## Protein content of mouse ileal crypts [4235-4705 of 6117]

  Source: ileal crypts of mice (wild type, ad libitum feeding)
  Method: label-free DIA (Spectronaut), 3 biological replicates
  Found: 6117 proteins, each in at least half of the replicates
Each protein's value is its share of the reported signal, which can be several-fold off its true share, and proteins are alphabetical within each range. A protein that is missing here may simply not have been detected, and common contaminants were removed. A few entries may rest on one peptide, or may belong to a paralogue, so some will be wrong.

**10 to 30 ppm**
Gene name	Description
Aars2	Alanine--tRNA ligase, mitochondrial
Aatf	Protein AATF
Abhd10	Palmitoyl-protein thioesterase ABHD10, mitochondrial
Acot1	Acyl-coenzyme A thioesterase 1
Acox2	Peroxisomal acyl-coenzyme A oxidase 2
Acp2	Lysosomal acid phosphatase
Acyp1	Acylphosphatase-1
Adam17	Disintegrin and metalloproteinase domain-containing protein 17
Adck5	Uncharacterized aarF domain-containing protein kinase 5
Adgre5	Adhesion G protein-coupled receptor E5
Ado	2-aminoethanethiol dioxygenase
Agfg1	Arf-GAP domain and FG repeat-containing protein 1
Agmat	Guanidino acid hydrolase, mitochondrial
Ampd3	AMP deaminase 3
Anapc1	Anaphase-promoting complex subunit 1
Ankrd10	Ankyrin repeat domain-containing protein 10
Anxa1	Annexin A1
Ap4s1	AP-4 complex subunit sigma-1
App	Amyloid-beta precursor protein
Arfip2	Arfaptin-2
Arfrp1	ADP-ribosylation factor-related protein 1
Arhgap5	Rho GTPase-activating protein 5
Arhgef10l	Rho guanine nucleotide exchange factor 10-like protein
Arih1	E3 ubiquitin-protein ligase ARIH1
Arl15	ADP-ribosylation factor-like protein 15
Arrdc1	Arrestin domain-containing protein 1
Atf1	Cyclic AMP-dependent transcription factor ATF-1
Atg5	Autophagy protein 5
Atpaf2	ATP synthase mitochondrial F1 complex assembly factor 2
Atxn2	Ataxin-2
B4galt4	Beta-1,4-galactosyltransferase 4
Bad	Bcl2-associated agonist of cell death
Baz1b	Tyrosine-protein kinase BAZ1B
Bcar1	Breast cancer anti-estrogen resistance protein 1
Bche	Cholinesterase
Bcl2l1	Bcl-2-like protein 1
Bgn	Biglycan
Birc6	Dual E2 ubiquitin-conjugating enzyme/E3 ubiquitin-protein ligase BIRC6
Bop1	Ribosome biogenesis protein BOP1
Brcc3	Lys-63-specific deubiquitinase BRCC36
Brd2	Bromodomain-containing protein 2
Bsdc1	BSD domain-containing protein 1
Cap2	Adenylyl cyclase-associated protein 2
Ccdc167	Coiled-coil domain-containing protein 167
Ccdc22	Coiled-coil domain-containing protein 22
Ccdc88c	Protein Daple
Ccnk	Cyclin-K
Cd3g	T-cell surface glycoprotein CD3 gamma chain
Cdk13	Cyclin-dependent kinase 13
Cenpa	Histone H3-like centromeric protein A
Cetn2	Centrin-2
Cfb	Complement factor B
Chaf1a	Chromatin assembly factor 1 subunit A
Chek2	Serine/threonine-protein kinase Chk2
Chmp4c	Charged multivesicular body protein 4c
Chp2	Calcineurin B homologous protein 2
Ciao3	Cytosolic iron-sulfur assembly component 3
Cic	Protein capicua homolog
Cideb	Lipid transferase CIDEB
Cit	Citron Rho-interacting kinase
Clec4a	C-type lectin domain family 4 member A
Clp1	Polyribonucleotide 5'-hydroxyl-kinase Clp1
Cmip	C-Maf-inducing protein
Cmtm4	CKLF-like MARVEL transmembrane domain-containing protein 4
Cnn2	Calponin-2
Cnot11	CCR4-NOT transcription complex subunit 11
Cnot8	CCR4-NOT transcription complex subunit 8
Coa5	Cytochrome c oxidase assembly factor 5
Commd9	COMM domain-containing protein 9
Cops5	COP9 signalosome complex subunit 5
Cops7b	COP9 signalosome complex subunit 7b
Cox11	Cytochrome c oxidase assembly protein COX11, mitochondrial
Cracd	Capping protein-inhibiting regulator of actin dynamics
Csnk1g3	Casein kinase I isoform gamma-3
Ctbs	Di-N-acetylchitobiase
Ctc1	CST complex subunit CTC1
Ctdnep1	CTD nuclear envelope phosphatase 1
Ctr9	RNA polymerase-associated protein CTR9 homolog
Cux1	Protein CASP
Cwc15	Spliceosome-associated protein CWC15 homolog
Cwc22	Pre-mRNA-splicing factor CWC22 homolog
Cwh43	PGAP2-interacting protein
Cyp27a1	Sterol 26-hydroxylase, mitochondrial
Cyp2b10	Cytochrome P450 2B10
Cyp2d26	Cytochrome P450 2D26
Cyp3a25	Cytochrome P450 3A25
Dbr1	Lariat debranching enzyme
Dctn6	Dynactin subunit 6
Ddr1	Epithelial discoidin domain-containing receptor 1
Ddx20	Probable ATP-dependent RNA helicase DDX20
Ddx31	ATP-dependent DNA helicase DDX31
Ddx51	ATP-dependent RNA helicase DDX51
Dglucy	D-glutamate cyclase, mitochondrial
Dhcr24	Delta(24)-sterol reductase
Dhx32	Putative pre-mRNA-splicing factor ATP-dependent RNA helicase DHX32
Dhx8	ATP-dependent RNA helicase DHX8
Dimt1	Dimethyladenosine transferase
Dmac2l	ATP synthase subunit s, mitochondrial
Dmpk	Myotonin-protein kinase
Dnaaf5	Dynein axonemal assembly factor 5
Dnmt3a	DNA (cytosine-5)-methyltransferase 3A
Dph1	2-(3-amino-3-carboxypropyl)histidine synthase subunit 1
Dpy30	Protein dpy-30 homolog
Dtd2	D-aminoacyl-tRNA deacylase 2
Efnb2	Ephrin-B2
Eif1	Eukaryotic translation initiation factor 1
Eif2b5	Translation initiation factor eIF2B subunit epsilon
Eipr1	EARP and GARP complex-interacting protein 1
Elf3	ETS-related transcription factor Elf-3
Elp3	Elongator complex protein 3
Enpp5	Ectonucleotide pyrophosphatase/phosphodiesterase family member 5
Entpd4	Ectonucleoside triphosphate diphosphohydrolase 4
Esf1	ESF1 homolog
Exoc6	Exocyst complex component 6
Fadd	FAS-associated death domain protein
Fam151a	Protein FAM151A
Fam32a	Protein FAM32A
Far2	Fatty acyl-CoA reductase 2
Fbxo38	F-box only protein 38
Fcho2	F-BAR domain only protein 2
Fdps	Farnesyl pyrophosphate synthase
Fgfbp1	Fibroblast growth factor-binding protein 1
Flrt3	Leucine-rich repeat transmembrane protein FLRT3
Fmr1	Fragile X messenger ribonucleoprotein 1
Fn3krp	Ketosamine-3-kinase
Fnbp1	Formin-binding protein 1
Fndc3b	Fibronectin type III domain-containing protein 3B
Fosl2	Fos-related antigen 2
Fundc2	FUN14 domain-containing protein 2
Fxr2	RNA-binding protein FXR2
Gab1	GRB2-associated-binding protein 1
Gabarap	Gamma-aminobutyric acid receptor-associated protein
Galt	Galactose-1-phosphate uridylyltransferase
Gan	Gigaxonin
Gbe1	1,4-alpha-glucan-branching enzyme
Gdpgp1	GDP-D-glucose phosphorylase 1
Ggt6	Glutathione hydrolase 6
Gid8	Glucose-induced degradation protein 8 homolog
Gins4	DNA replication complex GINS protein SLD5
Glt8d1	Glycosyltransferase 8 domain-containing protein 1
Gmeb2	Glucocorticoid modulatory element-binding protein 2
Gmfg	Glia maturation factor gamma
Gnl1	Guanine nucleotide-binding protein-like 1
Gnl3	Guanine nucleotide-binding protein-like 3
Golga3	Golgin subfamily A member 3
Golm2	Protein GOLM2
Gon7	EKC/KEOPS complex subunit GON7
Gorasp1	Golgi reassembly-stacking protein 1
Gpc4	Glypican-4
Gpr107	Protein GPR107
Gpt2	Alanine aminotransferase 2
Gstm3	Glutathione S-transferase Mu 3
Gtf2a1	Transcription initiation factor IIA subunit 1
Gtf3c1	General transcription factor 3C polypeptide 1
H2-DMb1	Class II histocompatibility antigen, M beta 1 chain
H6pd	GDH/6PGL endoplasmic bifunctional protein
Hat1	Histone acetyltransferase type B catalytic subunit
Hdhd2	Haloacid dehalogenase-like hydrolase domain-containing protein 2
Helb	DNA helicase B
Hells	Lymphocyte-specific helicase
Helz2	3'-5' exoribonuclease HELZ2
Hexim1	Protein HEXIM1
Hgfac	Hepatocyte growth factor activator serine protease
Hgh1	Protein HGH1 homolog
Hmga2	High mobility group protein HMGI-C
Hsd17b6	17-beta-hydroxysteroid dehydrogenase type 6
Hspa12a	Heat shock 70 kDa protein 12A
Hycc2	Hyccin 2
Ift22	Intraflagellar transport protein 22 homolog
Ighv3-6	Ig heavy chain V region 3-6
Iglc2	Ig lambda-2 chain C region
Iigp1	Interferon-inducible GTPase 1
Ing4/Ing5	Inhibitor of growth protein 4
Inpp5j	Phosphatidylinositol 4,5-bisphosphate 5-phosphatase A
Inppl1	Phosphatidylinositol 3,4,5-trisphosphate 5-phosphatase 2
Ints7	Integrator complex subunit 7
Ipo4	Importin-4
Ipo9	Importin-9
Irf6	Interferon regulatory factor 6
Itga5	Integrin alpha-5
Itgb6	Integrin beta-6
Kank2	KN motif and ankyrin repeat domain-containing protein 2
Kat7	Histone acetyltransferase KAT7
Kbtbd11	Kelch repeat and BTB domain-containing protein 11
Kif11	Kinesin-like protein KIF11
Kif1c	Kinesin-like protein KIF1C
Kif2c	Kinesin-like protein KIF2C
Klc2	Kinesin light chain 2
Kpna1	Importin subunit alpha-5
Lamtor2	Ragulator complex protein LAMTOR2
Larp7	La-related protein 7
Lca5l	Lebercilin-like protein
Leo1	RNA polymerase-associated protein LEO1
Limd1	LIM domain-containing protein 1
Lmbrd2	G-protein coupled receptor-associated protein LMBRD2
Lpgat1	Acyl-CoA:lysophosphatidylglycerol acyltransferase 1
Lrch4	Leucine-rich repeat and calponin homology domain-containing protein 4
Lrrc57	Leucine-rich repeat-containing protein 57
LRWD1	Leucine-rich repeat and WD repeat-containing protein 1
Ltn1	E3 ubiquitin-protein ligase listerin
Lyplal1	Lysophospholipase-like protein 1
Mad1l1	Mitotic spindle assembly checkpoint protein MAD1
Man1b1	Endoplasmic reticulum mannosyl-oligosaccharide 1,2-alpha-mannosidase
Map2k6	Dual specificity mitogen-activated protein kinase kinase 6
Mau2	MAU2 chromatid cohesion factor homolog
Mbd1	Methyl-CpG-binding domain protein 1
Mbp	Myelin basic protein
Mcpt2	Mast cell protease 2
Mcrip1	Mapk-regulated corepressor-interacting protein 1
Mcrip2	MAPK regulated corepressor interacting protein 2
Meaf6	Chromatin modification-related protein MEAF6
Mecp2	Methyl-CpG-binding protein 2
Med13	Mediator of RNA polymerase II transcription subunit 13
Med27	Mediator of RNA polymerase II transcription subunit 27
Mettl13	eEF1A lysine and N-terminal methyltransferase
Mettl16	RNA N(6)-adenosine-methyltransferase METTL16
Mfap1	Microfibrillar-associated protein 1
Mfge8	Lactadherin
Mfsd10	Major facilitator superfamily domain-containing protein 10
Mgme1	Mitochondrial genome maintenance exonuclease 1
Mkrn2	E3 ubiquitin-protein ligase makorin-2
Mlf2	Myeloid leukemia factor 2
Mlst8	Target of rapamycin complex subunit LST8
Mlxipl	Carbohydrate-responsive element-binding protein
Mlycd	Malonyl-CoA decarboxylase, mitochondrial
Mms19	MMS19 nucleotide excision repair protein homolog
Mon2	Protein MON2 homolog
Mphosph10	U3 small nucleolar ribonucleoprotein protein MPP10
Mphosph6	M-phase phosphoprotein 6
Mrfap1	MORF4 family-associated protein 1
Mrgbp	MRG/MORF4L-binding protein
Msh3	DNA mismatch repair protein Msh3
Msi1	RNA-binding protein Musashi homolog 1
Msn	Moesin
Mtfp1	Mitochondrial fission process protein 1
Mtmr12	Myotubularin-related protein 12
Mtmr9	Myotubularin-related protein 9
Mtpap	Poly(A) RNA polymerase, mitochondrial
Mtus1	Microtubule-associated tumor suppressor 1 homolog
Mul1	Mitochondrial ubiquitin ligase activator of NFKB 1
Myd88	Myeloid differentiation primary response protein MyD88
Myo7a	Unconventional myosin-VIIa
Myof	Myoferlin
Naaa	N-acylethanolamine-hydrolyzing acid amidase
Nagpa	N-acetylglucosamine-1-phosphodiester alpha-N-acetylglucosaminidase
Napg	Gamma-soluble NSF attachment protein
Nars2	Asparaginyl-tRNA synthetase
Nck1	SH2/SH3 adapter protein Nck1
Ndufaf1	Complex I intermediate-associated protein 30, mitochondrial
Ndufaf5	Arginine-hydroxylase NDUFAF5, mitochondrial
Nectin1	Nectin-1
Nfya	Nuclear transcription factor Y subunit alpha
Nmd3	60S ribosomal export protein NMD3
Nmnat3	Nicotinamide/nicotinic acid mononucleotide adenylyltransferase 3
Nol10	Nucleolar protein 10
Nol9	Polynucleotide 5'-hydroxyl-kinase NOL9
Nom1	Nucleolar MIF4G domain-containing protein 1
Nop9	Nucleolar protein 9
Nosip	Nitric oxide synthase-interacting protein
Nqo2	Ribosyldihydronicotinamide dehydrogenase [quinone]
Nsmce1	Non-structural maintenance of chromosomes element 1 homolog
Nub1	NEDD8 ultimate buster 1
Nudt16	U8 snoRNA-decapping enzyme
Nudt3	Diphosphoinositol polyphosphate phosphohydrolase 1
Nup188	Nucleoporin NUP188
Nup62	Nuclear pore glycoprotein p62
Ogfr	Opioid growth factor receptor
Osbpl6	Oxysterol-binding protein-related protein 6
P01680	Ig kappa chain V-IV region S107B
Papss2	Bifunctional 3'-phosphoadenosine 5'-phosphosulfate synthase 2
Pard3b	Partitioning defective 3 homolog B
Parp2	Poly [ADP-ribose] polymerase 2
Parvg	Gamma-parvin
Patj	InaD-like protein
Pck1	Phosphoenolpyruvate carboxykinase, cytosolic [GTP]
Pdk2	[Pyruvate dehydrogenase (acetyl-transferring)] kinase isozyme 2, mitochondrial
Pdp1	[Pyruvate dehydrogenase [acetyl-transferring]]-phosphatase 1, mitochondrial
Pdpk1	3-phosphoinositide-dependent protein kinase 1
Pex1	Peroxisomal ATPase PEX1
Pgpep1	Pyroglutamyl-peptidase 1
Pgs1	CDP-diacylglycerol--glycerol-3-phosphate 3-phosphatidyltransferase, mitochondrial
Phactr4	Phosphatase and actin regulator 4
Phf6	PHD finger protein 6
Phip	PH-interacting protein
Pi4k2b	Phosphatidylinositol 4-kinase type 2-beta
Pias4	E3 SUMO-protein ligase PIAS4
Pik3c3	Phosphatidylinositol 3-kinase catalytic subunit type 3
Pik3r4	Phosphoinositide 3-kinase regulatory subunit 4
Pip4p1	Type 1 phosphatidylinositol 4,5-bisphosphate 4-phosphatase
Pkn1	Serine/threonine-protein kinase N1
Plcb1	1-phosphatidylinositol 4,5-bisphosphate phosphodiesterase beta-1
Plcl2	Inactive phospholipase C-like protein 2
Plpp2	Phospholipid phosphatase 2
Plpp6	Polyisoprenoid diphosphate/phosphate phosphohydrolase PLPP6
Pnpla6	Patatin-like phospholipase domain-containing protein 6
Polr1b	DNA-directed RNA polymerase I subunit RPA2
Polr2f	DNA-directed RNA polymerases I, II, and III subunit RPABC2
Polr2h	DNA-directed RNA polymerases I, II, and III subunit RPABC3
Polr2j	DNA-directed RNA polymerase II subunit RPB11
Ppil4	Peptidyl-prolyl cis-trans isomerase-like 4
Ppp1r9b	Neurabin-2
Ppp2r1b	Serine/threonine-protein phosphatase 2A 65 kDa regulatory subunit A beta isoform
Pptc7	Protein phosphatase PTC7 homolog
Prkci	Protein kinase C iota type
Prkcz	Protein kinase C zeta type
Prkd2	Serine/threonine-protein kinase D2
Prpf18	Pre-mRNA-splicing factor 18
Prps1	Ribose-phosphate pyrophosphokinase 1
Prrc2a	Protein PRRC2A
Pter	N-acetyltaurine hydrolase
Ptpn23	Tyrosine-protein phosphatase non-receptor type 23
Pum3	Pumilio homolog 3
Pwp2	Periodic tryptophan protein 2 homolog
Pygl	Glycogen phosphorylase, liver form
Q80WR5	UPF0688 protein C1orf174 homolog
Q922M7	Ashwin
Q9CYS6	Uncharacterized protein C2orf72 homolog
Qrich1	Transcriptional regulator QRICH1
Qtrt2	Queuine tRNA-ribosyltransferase accessory subunit 2
Rab3ip	Rab-3A-interacting protein
Rabgap1	Rab GTPase-activating protein 1
Rabggta	Geranylgeranyl transferase type-2 subunit alpha
Rabggtb	Geranylgeranyl transferase type-2 subunit beta
Rap1gap	Rap1 GTPase-activating protein 1
Rap2c	Ras-related protein Rap-2c
Rbmx	RNA-binding motif protein, X chromosome
Rdh10	Retinol dehydrogenase 10
Rint1	RAD50-interacting protein 1
Riox1	Ribosomal oxygenase 1
Rmc1	Regulator of MON1-CCZ1 complex
Rmnd1	Required for meiotic nuclear division protein 1 homolog
Rnaseh2c	Ribonuclease H2 subunit C
Rnaset2	Ribonuclease T2
Rnf2	E3 ubiquitin-protein ligase RING2
Rnf31	E3 ubiquitin-protein ligase RNF31
Rock1	Rho-associated protein kinase 1
Rpf1	Ribosome production factor 1
Rpp25l	Ribonuclease P protein subunit p25-like protein
Rpp38	Ribonuclease P protein subunit p38
Rpusd4	Pseudouridylate synthase RPUSD4, mitochondrial
Rraga	Ras-related GTP-binding protein A
Rrp36	Ribosomal RNA processing protein 36 homolog
Rrp7a	Ribosomal RNA-processing protein 7 homolog A
Rxrb	Retinoic acid receptor RXR-beta
Sap130	Histone deacetylase complex subunit SAP130
Sars2	Serine--tRNA ligase, mitochondrial
Sbno1	Protein strawberry notch homolog 1
Scly	Selenocysteine lyase
Scrn2	Secernin-2
Sdhaf2	Succinate dehydrogenase assembly factor 2, mitochondrial
Sdsl	Serine dehydratase-like
Sema4a	Semaphorin-4A
Septin1	Septin-1
Septin8	Septin-8
Serpina1b	Alpha-1-antitrypsin 1-2
Sirt4	NAD-dependent protein lipoamidase sirtuin-4, mitochondrial
Slc12a6	Solute carrier family 12 member 6
Slc12a8	Solute carrier family 12 member 8
Slc12a9	Solute carrier family 12 member 9
Slc22a1	Solute carrier family 22 member 1
Slc35b1	Solute carrier family 35 member B1
Slc43a1	Large neutral amino acids transporter small subunit 3
Slc9a1	Sodium/hydrogen exchanger 1
Smarcd1	SWI/SNF-related matrix-associated actin-dependent regulator of chromatin subfamily D member 1
Smim24	Small integral membrane protein 24
Smug1	Single-strand selective monofunctional uracil DNA glycosylase
Snrpb2	U2 small nuclear ribonucleoprotein B''
Spg21	Maspardin
Spns1	Protein spinster homolog 1
Sqstm1	Sequestosome-1
Ss18	Protein SSXT
St3gal1	CMP-N-acetylneuraminate-beta-galactosamide-alpha-2,3-sialyltransferase 1
Stam	Signal transducing adapter molecule 1
Stk38	Serine/threonine-protein kinase 38
Stx16	Syntaxin-16
Stx3	Syntaxin-3
Stxbp6	Syntaxin-binding protein 6
Sugp1	SURP and G-patch domain-containing protein 1
Sytl1	Synaptotagmin-like protein 1
Sytl4	Synaptotagmin-like protein 4
Tab1	TGF-beta-activated kinase 1 and MAP3K7-binding protein 1
Tac1	Protachykinin-1
Tbc1d10a	TBC1 domain family member 10A
Tbc1d5	TBC1 domain family member 5
Tbc1d8b	TBC1 domain family member 8B
Tbcel	Tubulin-specific chaperone cofactor E-like protein
Tbk1	Serine/threonine-protein kinase TBK1
Tbp/Tbpl2	TATA-box-binding protein
Tcf25	Ribosome quality control complex subunit TCF25
Tdrd3	Tudor domain-containing protein 3
Tfb1m	Dimethyladenosine transferase 1, mitochondrial
Tfdp1	Transcription factor Dp-1
Thada	tRNA (32-2'-O)-methyltransferase regulator THADA
Thap4	Peroxynitrite isomerase THAP4
Thg1l	Probable tRNA(His) guanylyltransferase
Tia1	Cytotoxic granule associated RNA binding protein TIA1
Tifa	TRAF-interacting protein with FHA domain-containing protein A
Tk1	Thymidine kinase, cytosolic
Tlcd3a	TLC domain-containing protein 3A
Tle3	Transducin-like enhancer protein 3
Tln2	Talin-2
Tm6sf2	Transmembrane 6 superfamily member 2
Tm7sf3	Transmembrane 7 superfamily member 3
Tmc4	Voltage-gated chloride channel TMC4
Tmem253	Transmembrane protein 253
Tmem45b	Transmembrane protein 45B
Tmem9b	Transmembrane protein 9B
Tmf1	TATA element modulatory factor
Tmprss2	Transmembrane protease serine 2
Tnfaip8l2	Tumor necrosis factor alpha-induced protein 8-like protein 2
Tom1l1	TOM1-like protein 1
Top3b	DNA topoisomerase 3-beta-1
Tppp3	Tubulin polymerization-promoting protein family member 3
Tprkb	EKC/KEOPS complex subunit Tprkb
Tpx2	Targeting protein for Xklp2
Tram1	Translocating chain-associated membrane protein 1
Trappc10	Trafficking protein particle complex subunit 10
Trappc5	Trafficking protein particle complex subunit 5
Trmt1	tRNA (guanine(26)-N(2))-dimethyltransferase
Trmt1l	tRNA (guanine(27)-N(2))-dimethyltransferase
Trmt5	tRNA (guanine(37)-N(1))-methyltransferase
Trmt61a	tRNA (adenine(58)-N(1))-methyltransferase catalytic subunit TRMT61A
Tsen34	tRNA-splicing endonuclease subunit Sen34
Tspan3	Tetraspanin-3
Ttc27	Tetratricopeptide repeat protein 27
Ttc7a	Tetratricopeptide repeat protein 7A
Tyk2	Non-receptor tyrosine-protein kinase TYK2
Tysnd1	Peroxisomal leader peptide-processing protease
Tyw1	S-adenosyl-L-methionine-dependent tRNA 4-demethylwyosine synthase TYW1
Ube2c	Ubiquitin-conjugating enzyme E2 C
Ubl4a	Ubiquitin-like protein 4A
Ubqln4	Ubiquilin-4
Uck1	Uridine-cytidine kinase 1
Unc119b	Protein unc-119 homolog B
Urah	5-hydroxyisourate hydrolase
Urm1	Ubiquitin-related modifier 1
Usf1	Upstream stimulatory factor 1
Usp16	Ubiquitin carboxyl-terminal hydrolase 16
Usp6nl	USP6 N-terminal-like protein
Utp11	Probable U3 small nucleolar RNA-associated protein 11
Utp3	Something about silencing protein 10
Utp6	U3 small nucleolar RNA-associated protein 6 homolog
Vipas39	Spermatogenesis-defective protein 39 homolog
Vps33b	Vacuolar protein sorting-associated protein 33B
Vps37c	Vacuolar protein sorting-associated protein 37C
Vps41	Vacuolar protein sorting-associated protein 41 homolog
Vps53	Vacuolar protein sorting-associated protein 53 homolog
Vrk2	Serine/threonine-protein kinase VRK2
Washc1	WASH complex subunit 1
Washc4	WASH complex subunit 4
Wbp4	WW domain-binding protein 4
Wdhd1	WD repeat and HMG-box DNA-binding protein 1
Wdr33	pre-mRNA 3' end processing protein WDR33
Wdr41	WD repeat-containing protein 41
Wdr45	WD repeat domain phosphoinositide-interacting protein 4
Wdr74	WD repeat-containing protein 74
Wdr82	WD repeat-containing protein 82
Wipf1	WAS/WASL-interacting protein family member 1
Xpo4	Exportin-4
Yif1a	Protein YIF1A
Yipf6	Protein YIPF6
Ythdc1	YTH domain-containing protein 1
Ythdf2	YTH domain-containing family protein 2
Zc3h4	Zinc finger CCCH domain-containing protein 4
Zfand6	AN1-type zinc finger protein 6
Zfr	Zinc finger RNA-binding protein
Zfx	Zinc finger X-chromosomal protein
Znf148	Zinc finger protein 148
Znf830	Zinc finger protein 830
Znhit6	Box C/D snoRNA protein 1
Zw10	Centromere/kinetochore protein zw10 homolog